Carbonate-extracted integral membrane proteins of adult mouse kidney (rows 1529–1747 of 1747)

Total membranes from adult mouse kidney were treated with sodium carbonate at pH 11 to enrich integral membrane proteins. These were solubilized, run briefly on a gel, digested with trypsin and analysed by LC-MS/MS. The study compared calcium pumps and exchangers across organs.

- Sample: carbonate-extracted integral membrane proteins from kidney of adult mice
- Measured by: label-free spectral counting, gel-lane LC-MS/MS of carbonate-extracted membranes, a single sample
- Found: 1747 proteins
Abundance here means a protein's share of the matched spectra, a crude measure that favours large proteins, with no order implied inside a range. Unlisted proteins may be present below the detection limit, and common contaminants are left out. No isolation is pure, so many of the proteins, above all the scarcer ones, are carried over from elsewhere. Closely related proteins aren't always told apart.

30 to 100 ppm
2310061I04Rik (Uncharacterized protein); Abcc10 (ATP-binding cassette sub-family C member 10): annotated in: cell membrane and basolateral cell membrane; Abcd1 (ATP-binding cassette sub-family D member 1): annotated in: peroxisome and mitochondrion; Acot1 (Acyl-coenzyme A thioesterase 1): annotated in: cytoplasm and cytosol; Acot2 (Acyl-coenzyme A thioesterase 2, mitochondrial): annotated in: mitochondrion; Adam17 (Disintegrin and metalloproteinase domain-containing protein 17): annotated in: cell membrane and secreted; Adam9 (Disintegrin and metalloproteinase domain-containing protein 9): annotated in: cell membrane; Adcy5 (Adenylate cyclase type 5): annotated in: cell membrane and cell projection; Aig1 (Androgen-induced gene 1 protein): annotated in: cell membrane; Alg10b (Dol-P-Glc:Glc(2)Man(9)GlcNAc(2)-PP-Dol alpha-1,2-glucosyltransferase): annotated in: endoplasmic reticulum; Anxa6 (Annexin A6): annotated in: cytoplasm and melanosome; Anxa7 (Annexin A7); Ap2a1 (AP-2 complex subunit alpha-1): annotated in: cell membrane and membrane; Aqp7 (Aquaporin-7): annotated in: cell membrane and cytoplasmic vesicle membrane.
Arl1 (ADP-ribosylation factor-like protein 1): annotated in: Golgi and membrane; Arpc3 (Actin-related protein 2/3 complex subunit 3): annotated in: cytoplasm and cytoskeleton; Atp5f1e (ATP synthase F(1) complex subunit epsilon, mitochondrial): annotated in: mitochondrion; Atp6ap2 (Renin receptor): annotated in: endoplasmic reticulum and lysosome; B3GNT2 (N-acetyllactosaminide beta-1,3-N-acetylglucosaminyltransferase 2): annotated in: Golgi; B4gat1 (Beta-1,4-glucuronyltransferase 1): annotated in: Golgi; Baiap2l1 (BAR/IMD domain-containing adapter protein 2-like 1): annotated in: cytoplasm and cytoskeleton; Bcat2 (Branched-chain-amino-acid aminotransferase, mitochondrial): annotated in: mitochondrion; Bckdha (2-oxoisovalerate dehydrogenase subunit alpha, mitochondrial): annotated in: mitochondrion; Bnip1 (Vesicle transport protein SEC20): annotated in: endoplasmic reticulum and mitochondrion; Bri3bp (BRI3-binding protein): annotated in: mitochondrion; Brip1os (4632419I22Rik protein); Bst1 (ADP-ribosyl cyclase/cyclic ADP-ribose hydrolase 2): annotated in: cell membrane; Bst2 (Bone marrow stromal antigen 2): annotated in: Golgi and cell membrane.
C2cd2 (C2 domain-containing protein 2): annotated in: membrane; Calml4 (Calmodulin-like protein 4): annotated in: cell projection and microvillus; Cav2 (Caveolin-2): annotated in: nucleus and cytoplasm; Cd34 (Hematopoietic progenitor cell antigen CD34): annotated in: membrane; Cdebp (Amyloid beta precursor like protein 2); Cept1 (Choline/ethanolaminephosphotransferase 1): annotated in: endoplasmic reticulum and nucleus; Ces1e (Carboxylesterase 1E): annotated in: endoplasmic reticulum and microsome membrane; Cfh (Complement factor H): annotated in: secreted; Ckmt2 (Creatine kinase S-type, mitochondrial): annotated in: mitochondrion; Clint1 (Clathrin interactor 1): annotated in: cytoplasm and perinuclear region; Clu (Clusterin): annotated in: secreted and nucleus; Cmklr1 (Chemerin-like receptor 1): annotated in: cell membrane; Cndp2 (Cytosolic non-specific dipeptidase): annotated in: cytoplasm; Cnnm3 (Metal transporter CNNM3): annotated in: cell membrane.
Coasy (Bifunctional coenzyme A synthase): annotated in: cytoplasm and mitochondrion; Col1a2 (Collagen alpha-2(I) chain): annotated in: secreted and extracellular space; Col4a2 (Collagen alpha-2(IV) chain): annotated in: secreted and extracellular space; Coro1b (Coronin-1B): annotated in: cytoplasm and cytoskeleton; Cox7a1 (Cytochrome c oxidase subunit 7A1, mitochondrial): annotated in: mitochondrion; Crat (Carnitine O-acetyltransferase): annotated in: endoplasmic reticulum and peroxisome; Crb3 (Protein crumbs homolog 3): annotated in: apical cell membrane and cell junction; Ctdsp1 (Carboxy-terminal domain RNA polymerase II polypeptide A small phosphatase 1): annotated in: nucleus; Cyfip2 (Cytoplasmic FMR1-interacting protein 2): annotated in: cytoplasm and nucleus; Cyp4f13 (Cytochrome P450, family 4, subfamily f, polypeptide 13); Dag1 (Dystroglycan 1): annotated in: secreted and extracellular space; Ddb1 (DNA damage-binding protein 1): annotated in: cytoplasm and nucleus; Dipk1a (Divergent protein kinase domain 1A): annotated in: endoplasmic reticulum; Dmxl1 (DmX-like protein 1).
Dnajc16 (DnaJ homolog subfamily C member 16): annotated in: endoplasmic reticulum; Dnm2 (Dynamin-2): annotated in: cytoplasm and cytoskeleton; Dstn (Destrin); Dync1li1 (Cytoplasmic dynein 1 light intermediate chain 1): annotated in: cytoplasm and chromosome; Ebp (3-beta-hydroxysteroid-Delta(8),Delta(7)-isomerase): annotated in: endoplasmic reticulum and nucleus; Ece1 (Endothelin-converting enzyme 1): annotated in: cell membrane; Emcn (Endomucin): annotated in: membrane; Eng (Endoglin): annotated in: cell membrane; Epb41l1 (Band 4.1-like protein 1): annotated in: cytoplasm and cytoskeleton; Eprs1 (Bifunctional glutamate/proline--tRNA ligase): annotated in: cytoplasm and cytosol; Exog (Nuclease EXOG, mitochondrial): annotated in: mitochondrion; F11r (Junctional adhesion molecule A): annotated in: cell junction and tight junction; Fabp4 (Fatty acid-binding protein, adipocyte): annotated in: cytoplasm and nucleus; Fam136a (Protein FAM136A).
Fbxl20 (F-box/LRR-repeat protein 20): annotated in: cytoplasm; FRRS1 (Ferric-chelate reductase 1): annotated in: membrane; Gatd3 (Glutamine amidotransferase-like class 1 domain-containing protein 3, mitochondrial): annotated in: mitochondrion; Ggcx (Vitamin K-dependent gamma-carboxylase): annotated in: endoplasmic reticulum; Glmp (Glycosylated lysosomal membrane protein): annotated in: lysosome; Gm2a (Ganglioside GM2 activator): annotated in: lysosome; Gss (Glutathione synthetase); Gsta3 (Glutathione S-transferase A3): annotated in: cytoplasm; Gstt1 (Glutathione S-transferase theta-1): annotated in: cytoplasm and nucleus; Hexb (Beta-hexosaminidase subunit beta): annotated in: lysosome and cytoplasmic vesicle; Hibadh (3-hydroxyisobutyrate dehydrogenase, mitochondrial): annotated in: mitochondrion; Higd1a (HIG1 domain family member 1A, mitochondrial): annotated in: mitochondrion; Hist2h2aa1 (Histone H2A type 2-A): annotated in: nucleus and chromosome; Hk2 (Hexokinase-2): annotated in: mitochondrion and cytoplasm.
Hmox1 (Heme oxygenase 1): annotated in: endoplasmic reticulum; Hnrnpu (Heterogeneous nuclear ribonucleoprotein U): annotated in: nucleus and chromosome; Hsdl1 (Inactive hydroxysteroid dehydrogenase-like protein 1): annotated in: mitochondrion; Hspa12a (Heat shock 70 kDa protein 12A): annotated in: cytoplasm and nucleus; Hspa12b (Heat shock 70 kDa protein 12B); Hspa4 (Heat shock 70 kDa protein 4): annotated in: cytoplasm; Iap (IgE-binding protein); Igk (Igk protein); Iqgap2 (Ras GTPase-activating-like protein IQGAP2); Itgb5 (Integrin beta-5): annotated in: cell membrane; Itgb6 (Integrin beta-6): annotated in: cell membrane and cell junction; Jagn1 (Protein jagunal homolog 1): annotated in: endoplasmic reticulum; Jam3 (Junctional adhesion molecule C): annotated in: cell membrane and cell junction; Kdelr2 (ER lumen protein-retaining receptor 2): annotated in: endoplasmic reticulum and Golgi.
Khk (Ketohexokinase); Krt8 (Keratin, type II cytoskeletal 8): annotated in: cytoplasm and nucleus; L1cam (Neural cell adhesion molecule L1): annotated in: cell membrane and cell projection; Lamtor2 (Ragulator complex protein LAMTOR2): annotated in: late endosome membrane and lysosome; Lin7a (Protein lin-7 homolog A): annotated in: cell membrane and basolateral cell membrane; Lin7c (Protein lin-7 homolog C): annotated in: cell membrane and basolateral cell membrane; Man1b1 (Endoplasmic reticulum mannosyl-oligosaccharide 1,2-alpha-mannosidase): annotated in: endoplasmic reticulum; Marchf6 (E3 ubiquitin-protein ligase MARCHF6): annotated in: endoplasmic reticulum; Met (Hepatocyte growth factor receptor): annotated in: membrane; Mff (Mitochondrial fission factor): annotated in: mitochondrion and peroxisome; Mfsd4b1 (Sodium-dependent glucose transporter 1A): annotated in: apical cell membrane; Miox (Inositol oxygenase): annotated in: cytoplasm; Mmgt1 (ER membrane protein complex subunit 5): annotated in: endoplasmic reticulum and Golgi; Mprip (Myosin phosphatase Rho-interacting protein): annotated in: cytoplasm and cytoskeleton.
Mt-Cyb (Cytochrome b): annotated in: mitochondrion; Mug1 (Murinoglobulin-1): annotated in: secreted; Mul1 (Mitochondrial ubiquitin ligase activator of NFKB 1): annotated in: mitochondrion and peroxisome; Mydgf (Myeloid-derived growth factor): annotated in: secreted and endoplasmic reticulum; Myo19 (Unconventional myosin-XIX): annotated in: mitochondrion and cytoplasm; Myo5a (Unconventional myosin-Va); Naalad2 (N-acetylated-alpha-linked acidic dipeptidase 2): annotated in: cell membrane; Nat8f5 (Probable N-acetyltransferase family 8 member 5): annotated in: membrane; Naxd (ATP-dependent (S)-NAD(P)H-hydrate dehydratase): annotated in: mitochondrion; Nbas (Neuroblastoma amplified sequence); Nccrp1 (F-box only protein 50): annotated in: cytoplasm; Nectin2 (Nectin-2): annotated in: cell membrane; Nectin3 (Nectin-3): annotated in: cell membrane and postsynaptic cell membrane; Nfs1 (Cysteine desulfurase): annotated in: mitochondrion.
Ninj1 (Ninjurin-1): annotated in: cell membrane and synaptic cell membrane; Npc1 (NPC intracellular cholesterol transporter 1): annotated in: late endosome membrane and lysosome; Ocln (Occludin): annotated in: cell membrane and cell junction; Oma1 (Metalloendopeptidase OMA1, mitochondrial): annotated in: mitochondrion; Pcbp1 (Poly(rC)-binding protein 1): annotated in: nucleus and cytoplasm; Pcyox1l (Prenylcysteine oxidase 1-like): annotated in: secreted; Pebp1 (Phosphatidylethanolamine-binding protein 1): annotated in: cytoplasm; Peds1 (Plasmanylethanolamine desaturase 1): annotated in: endoplasmic reticulum; Pex1 (Peroxisomal ATPase PEX1): annotated in: cytoplasm and cytosol; Pex10 (Peroxisome biogenesis factor 10): annotated in: peroxisome; Pfkm (ATP-dependent 6-phosphofructokinase, muscle type): annotated in: cytoplasm and cell projection; Pgam5 (Serine/threonine-protein phosphatase PGAM5, mitochondrial): annotated in: mitochondrion; Pgd (6-phosphogluconate dehydrogenase, decarboxylating): annotated in: cytoplasm; Phyh (Phytanoyl-CoA dioxygenase, peroxisomal): annotated in: peroxisome.
Picalm (Phosphatidylinositol-binding clathrin assembly protein): annotated in: cell membrane and membrane; Pigr (Polymeric immunoglobulin receptor): annotated in: cell membrane and secreted; Pip4p1 (Type 1 phosphatidylinositol 4,5-bisphosphate 4-phosphatase): annotated in: late endosome membrane and lysosome; Pllp (Plasmolipin): annotated in: membrane and cell membrane; Plpp2 (Phospholipid phosphatase 2): annotated in: membrane and cell membrane; Ppp2r1a (Serine/threonine-protein phosphatase 2A 65 kDa regulatory subunit A alpha isoform): annotated in: cytoplasm and nucleus; Prdx6 (Peroxiredoxin-6): annotated in: cytoplasm and lysosome; Psma6 (Proteasome subunit alpha type-6): annotated in: cytoplasm and nucleus; Psma7 (Proteasome subunit alpha type-7): annotated in: cytoplasm and nucleus; Psmc2 (26S proteasome regulatory subunit 7): annotated in: cytoplasm; Rab8b (Ras-related protein Rab-8B): annotated in: cell membrane and cytoplasmic vesicle; Rab9a (Ras-related protein Rab-9A): annotated in: cell membrane and endoplasmic reticulum; Ran (GTP-binding nuclear protein Ran): annotated in: nucleus and cytoplasm; Rcn2 (Reticulocalbin-2): annotated in: endoplasmic reticulum.
Retreg2 (Reticulophagy regulator 2): annotated in: endoplasmic reticulum; Rhbdf1 (Inactive rhomboid protein 1): annotated in: endoplasmic reticulum and Golgi; Rhbg (Ammonium transporter Rh type B): annotated in: cell membrane and basolateral cell membrane; Rmdn2 (Regulator of microtubule dynamics protein 2): annotated in: membrane and cytoplasm; Rpl12 (Large ribosomal subunit protein uL11): annotated in: cytoplasm; Rpl31 (Large ribosomal subunit protein eL31): annotated in: cytoplasm; Rpl35a (Large ribosomal subunit protein eL33): annotated in: cytoplasm; Rpl36 (Large ribosomal subunit protein eL36): annotated in: cytoplasm and cytosol; Rpl36a (Large ribosomal subunit protein eL42): annotated in: cytoplasm; Rpl37a (Large ribosomal subunit protein eL43): annotated in: cytoplasm; Rps17 (Small ribosomal subunit protein eS17): annotated in: cytoplasm and nucleus; Rps6 (Small ribosomal subunit protein eS6): annotated in: cytoplasm and nucleus; Rragc (Ras-related GTP-binding protein C): annotated in: cytoplasm and nucleus; Rrbp1 (Ribosome-binding protein 1): annotated in: endoplasmic reticulum.
Scd1 (Acyl-CoA desaturase 1): annotated in: endoplasmic reticulum and microsome membrane; Scfd1 (Sec1 family domain-containing protein 1): annotated in: cytoplasm and endoplasmic reticulum; Sdf2l1 (Stromal cell-derived factor 2-like protein 1): annotated in: endoplasmic reticulum; Sft2d2 (Vesicle transport protein SFT2B): annotated in: membrane; Sirpa (Tyrosine-protein phosphatase non-receptor type substrate 1): annotated in: membrane; Slc12a5 (Solute carrier family 12 member 5): annotated in: cell membrane and cell projection; Slc16a4 (Monocarboxylate transporter 5): annotated in: cell membrane; Slc25a30 (Kidney mitochondrial carrier protein 1): annotated in: mitochondrion; Slc30a6 (Zinc transporter 6): annotated in: Golgi; Slc35a1 (CMP-sialic acid transporter): annotated in: Golgi; Slc43a1 (Large neutral amino acids transporter small subunit 3): annotated in: cell membrane and apical cell membrane; Slc46a1 (Proton-coupled folate transporter): annotated in: cell membrane and apical cell membrane; Slc4a2 (Anion exchange protein 2): annotated in: apical cell membrane and basolateral cell membrane; Slc52a2 (Solute carrier family 52, riboflavin transporter, member 2): annotated in: cell membrane.
Slc9a1 (Sodium/hydrogen exchanger 1): annotated in: cell membrane and basolateral cell membrane; Slc9a8 (Sodium/hydrogen exchanger 8): annotated in: Golgi and endosome; Slco2a1 (Solute carrier organic anion transporter family member 2A1): annotated in: cell membrane and basal cell membrane; Smim20 (Small integral membrane protein 20): annotated in: mitochondrion and secreted; Smim24 (Small integral membrane protein 24): annotated in: membrane; Snx3 (Sorting nexin-3): annotated in: early endosome and cytoplasmic vesicle; Spcs3 (Signal peptidase complex subunit 3): annotated in: endoplasmic reticulum; Ssr1 (Translocon-associated protein subunit alpha): annotated in: endoplasmic reticulum; St3gal6 (Type 2 lactosamine alpha-2,3-sialyltransferase): annotated in: Golgi; St8sia1 (Alpha-N-acetylneuraminide alpha-2,8-sialyltransferase): annotated in: Golgi; Stx5 (Syntaxin-5): annotated in: endoplasmic reticulum and Golgi; Syvn1 (E3 ubiquitin-protein ligase synoviolin): annotated in: endoplasmic reticulum; Taldo1 (Transaldolase): annotated in: nucleus and cytoplasm; Timm22 (Mitochondrial import inner membrane translocase subunit Tim22): annotated in: mitochondrion.
Tlcd1 (TLC domain-containing protein 1): annotated in: cell membrane; Tmbim6 (Bax inhibitor 1): annotated in: endoplasmic reticulum; Tmem165 (Putative divalent cation/proton antiporter TMEM165): annotated in: Golgi; Tmem168 (Transmembrane protein 168): annotated in: nucleus; Tmem192 (Transmembrane protein 192): annotated in: lysosome and late endosome; Tmem62 (Transmembrane protein 62): annotated in: membrane; Tmem65 (Transmembrane protein 65): annotated in: cell membrane and mitochondrion; Tmem72 (Transmembrane protein 72): annotated in: membrane; Tmem9 (Proton-transporting V-type ATPase complex assembly regulator TMEM9): annotated in: lysosome and late endosome membrane; Tmpo (Lamina-associated polypeptide 2, isoforms beta/delta/epsilon/gamma): annotated in: nucleus and chromosome; Tor1aip1 (Torsin-1A-interacting protein 1): annotated in: nucleus; Tram1 (Translocating chain-associated membrane protein 1): annotated in: endoplasmic reticulum; Tspan33 (Tetraspanin-33): annotated in: cell membrane and cell junction; Tubb2a (Tubulin beta-2A chain): annotated in: cytoplasm and cytoskeleton.
Txn (Thioredoxin): annotated in: nucleus and cytoplasm; Tyw1 (S-adenosyl-L-methionine-dependent tRNA 4-demethylwyosine synthase TYW1); Uaca (Uveal autoantigen with coiled-coil domains and ankyrin repeats): annotated in: nucleus and cytoplasm; Ubac2 (Ubiquitin-associated domain-containing protein 2): annotated in: endoplasmic reticulum; Ugp2 (UTP--glucose-1-phosphate uridylyltransferase): annotated in: cytoplasm; Uqcc1 (Ubiquinol-cytochrome c reductase complex assembly factor 1): annotated in: mitochondrion and cytoplasmic vesicle; Vamp3 (Vesicle-associated membrane protein 3): annotated in: early endosome membrane and recycling endosome membrane; Wfs1 (Wolframin): annotated in: endoplasmic reticulum and cytoplasmic vesicle; Ykt6 (Synaptobrevin homolog YKT6): annotated in: cytoplasm and cytosol.